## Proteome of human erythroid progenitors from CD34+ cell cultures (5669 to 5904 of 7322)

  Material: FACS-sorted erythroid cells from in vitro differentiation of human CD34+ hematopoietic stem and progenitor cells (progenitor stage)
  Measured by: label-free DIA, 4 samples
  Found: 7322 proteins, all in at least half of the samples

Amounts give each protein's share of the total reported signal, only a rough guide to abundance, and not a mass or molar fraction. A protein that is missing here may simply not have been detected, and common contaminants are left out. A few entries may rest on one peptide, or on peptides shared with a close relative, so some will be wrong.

STK39: 8 ppm; TP53I3: 8 ppm; ANAPC5: 8 ppm; MARS2: 8 ppm; AURKB: 8 ppm; ADAT3: 8 ppm; GATD3: 8 ppm, found in 2 of 4; STXBP1: 8 ppm; NADK: 8 ppm; GPR89A/GPR89B: 8 ppm; NR2C2: 8 ppm; MRTFA: 8 ppm; TFPT: 8 ppm; TSEN2: 8 ppm; CHST14: 8 ppm; YEATS2: 8 ppm; MCM3AP: 8 ppm; RABEPK: 8 ppm; NAA16: 8 ppm; ARV1: 7.9 ppm; KDM5C: 7.9 ppm; ZNF146: 7.9 ppm; ZNF131: 7.9 ppm.
PLSCR1: 7.9 ppm; TSPAN6: 7.9 ppm; ZNF512B: 7.9 ppm; C5orf22: 7.9 ppm; RAB34: 7.9 ppm; FARP2: 7.9 ppm; NAXD: 7.9 ppm; MTFMT: 7.9 ppm; IRAK1: 7.9 ppm; CEP97: 7.9 ppm; TATDN3: 7.9 ppm; LAT: 7.9 ppm; CENPL: 7.8 ppm; PTK7: 7.8 ppm, found in 3 of 4; POC1A: 7.8 ppm, found in 3 of 4; CHTF8: 7.8 ppm; BUB1B: 7.8 ppm; GTSE1: 7.8 ppm; SERINC5: 7.8 ppm; ZNF800: 7.8 ppm; DHX57: 7.8 ppm; CASP7: 7.8 ppm; GATB: 7.8 ppm.
PRMT7: 7.8 ppm; ATP7B: 7.8 ppm; PPP1R21: 7.8 ppm; TPST2: 7.8 ppm; TMEM41B: 7.8 ppm; NCOA1: 7.8 ppm; HEATR6: 7.8 ppm; SLC35E1: 7.8 ppm; LGALS3BP: 7.8 ppm; TMCC2: 7.7 ppm; GSTCD: 7.7 ppm; RAB28: 7.7 ppm, found in 3 of 4; DHRS3: 7.7 ppm; IPO13: 7.7 ppm; COQ8B: 7.7 ppm; EPN1: 7.7 ppm; C2CD5: 7.7 ppm; ATG2B: 7.7 ppm; SLC39A7: 7.7 ppm; ZBTB33: 7.7 ppm; USP25: 7.7 ppm; KLF3: 7.7 ppm; NCOA3: 7.7 ppm.
PNPLA2: 7.7 ppm; TRAF6: 7.7 ppm; MAN2B2: 7.7 ppm; FBXO3: 7.7 ppm; PCIF1: 7.7 ppm; CLEC11A: 7.7 ppm; ACSM3: 7.7 ppm; CWF19L2: 7.7 ppm; CSNK1E: 7.7 ppm; RNPC3: 7.7 ppm; AFF1: 7.7 ppm; STK38L: 7.7 ppm; ING5: 7.7 ppm; POM121: 7.7 ppm; PEX5: 7.7 ppm; AKAP9: 7.6 ppm; CUEDC2: 7.6 ppm; NHLRC3: 7.6 ppm; AIF1: 7.6 ppm; GTF3A: 7.6 ppm; DIAPH3: 7.6 ppm; PLS3: 7.6 ppm; RNF170: 7.6 ppm.
NBR1: 7.6 ppm; DHRS13: 7.6 ppm; LEPROTL1: 7.6 ppm; ANO10: 7.6 ppm; NME6: 7.6 ppm; ZDHHC14: 7.6 ppm; PIAS4: 7.6 ppm; SNTB2: 7.6 ppm; EEF1AKMT1: 7.6 ppm; ITFG1: 7.6 ppm; MNDA: 7.6 ppm; B3GALT6: 7.6 ppm; INO80: 7.5 ppm; SEPTIN10: 7.5 ppm; FCHSD2: 7.5 ppm; GTF2H5: 7.5 ppm; RIN3: 7.5 ppm; PIP4P2: 7.5 ppm; LAT2: 7.5 ppm; LMBRD2: 7.5 ppm; NFKB2: 7.5 ppm; ITFG2: 7.5 ppm; INPP4A: 7.5 ppm.
FN1: 7.5 ppm; TRIM26: 7.5 ppm; KLF13: 7.5 ppm; DAPK3: 7.5 ppm; PBX2: 7.5 ppm; KIAA0319L: 7.5 ppm; BCL2L11: 7.5 ppm; KLHDC4: 7.5 ppm; HIP1R: 7.5 ppm; CLYBL: 7.5 ppm; ZC3H8: 7.5 ppm; RNF167: 7.5 ppm; TIPIN: 7.4 ppm; WRAP73: 7.4 ppm; AP5Z1: 7.4 ppm; D2HGDH: 7.4 ppm; MTMR12: 7.4 ppm; UBN1: 7.4 ppm; GTSF1: 7.4 ppm; GIPC1: 7.4 ppm; RIPOR1: 7.4 ppm; USP1: 7.4 ppm; UBASH3B: 7.4 ppm.
TM7SF2: 7.4 ppm; BLTP3B: 7.4 ppm; EPG5: 7.4 ppm; RAB22A: 7.4 ppm; GTPBP10: 7.4 ppm; TRIP11: 7.4 ppm; R3HDM2: 7.4 ppm, found in 3 of 4; UGCG: 7.4 ppm; HECTD4: 7.4 ppm; KIF21A: 7.4 ppm; MASTL: 7.4 ppm; CAMK2G: 7.4 ppm; CD300LF: 7.4 ppm, found in 3 of 4; SCNM1: 7.4 ppm; MED26: 7.3 ppm; ABCC5: 7.3 ppm; CSF2RB: 7.3 ppm; ATPAF2: 7.3 ppm; HEATR5A: 7.3 ppm; NAP1L5: 7.3 ppm; MTIF3: 7.3 ppm; PMS1: 7.3 ppm; PAN3: 7.3 ppm.
PKMYT1: 7.3 ppm; PTRH1: 7.3 ppm; CCM2: 7.3 ppm; CKAP2L: 7.3 ppm; SPIN4: 7.3 ppm; MED6: 7.3 ppm; SHKBP1: 7.3 ppm; TYROBP: 7.3 ppm; ZMYND11: 7.3 ppm; ZCCHC7: 7.3 ppm; RNGTT: 7.3 ppm; BPGM: 7.3 ppm; PMS2: 7.3 ppm; C1GALT1C1: 7.3 ppm; RAP2A: 7.3 ppm; LETMD1: 7.3 ppm; FLI1: 7.3 ppm; POT1: 7.3 ppm; ATG2A: 7.3 ppm; IL1RN: 7.3 ppm; RHBDD1: 7.3 ppm; FIRRM: 7.3 ppm; ARMH3: 7.2 ppm.
PDSS2: 7.2 ppm; MTMR9: 7.2 ppm; POLR3H: 7.2 ppm; JADE1: 7.2 ppm; LRIG1: 7.2 ppm; UIMC1: 7.2 ppm; KXD1: 7.2 ppm; C17orf75: 7.2 ppm; SLC36A4: 7.2 ppm, found in 2 of 4; STK11IP: 7.2 ppm; GPX7: 7.2 ppm; HBM: 7.2 ppm; TBC1D20: 7.2 ppm; APOL3: 7.2 ppm; DYNLT3: 7.2 ppm; PRR14: 7.2 ppm; WDR20: 7.2 ppm; HAUS5: 7.2 ppm; CDCA3: 7.2 ppm; SIDT2: 7.2 ppm; DDX59: 7.2 ppm, found in 3 of 4; RPAP1: 7.2 ppm; ANAPC15: 7.2 ppm.
ADA2: 7.2 ppm; DPH3: 7.2 ppm; ATP9B: 7.2 ppm; ZNF24: 7.2 ppm; ATF7IP2: 7.2 ppm; NOTCH2: 7.2 ppm; MIGA2: 7.2 ppm; HLA-E: 7.1 ppm; TPRN: 7.1 ppm; APAF1: 7.1 ppm; P4HTM: 7.1 ppm; MBP: 7.1 ppm; ZNF219: 7.1 ppm; IFT88: 7.1 ppm, found in 3 of 4; GPATCH1: 7.1 ppm; TMC6: 7.1 ppm; IKBKB: 7.1 ppm; CLK2: 7.1 ppm; PIK3CB: 7.1 ppm; ELK1: 7.1 ppm; ZNF579: 7.1 ppm; LPCAT1: 7.1 ppm; PEX13: 7.1 ppm.
POLB: 7.1 ppm; SIRT3: 7.1 ppm; COA1: 7.1 ppm; TVP23C: 7.1 ppm, found in 3 of 4; WWOX: 7.1 ppm; TAF7: 7.1 ppm.